# Pseudomonas putida accA, Acetyl-coenzyme A carboxylase carboxyl transferase subunit alpha

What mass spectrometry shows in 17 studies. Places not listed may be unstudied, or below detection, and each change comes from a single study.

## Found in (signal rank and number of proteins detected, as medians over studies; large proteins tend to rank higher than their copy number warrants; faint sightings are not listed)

- cultured cells — rank 320 of 2000 (16 studies, middle half 270 to 360)

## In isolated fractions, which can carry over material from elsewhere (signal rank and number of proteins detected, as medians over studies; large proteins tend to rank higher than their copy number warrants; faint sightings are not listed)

- cultured cells, membranes — rank 150 of 2400 (1 study)

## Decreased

- Pseudomonas putida KT2440 CRISPRi strains engineered for isoprenol production; CRISPRi PP_0368+PP_0812+PP_0815+PP_2136 vs control strain: 1.6× (n=3)
- Pseudomonas putida KT2440 CRISPRi strains engineered for isoprenol production; CRISPRi PP_0812+PP_0815+PP_2136 vs control strain: 2.4× (n=3)
- Pseudomonas putida KT2440 CRISPRi strains engineered for isoprenol production; CRISPRi PP_0812+PP_2136 vs control strain: 1.6× (n=3)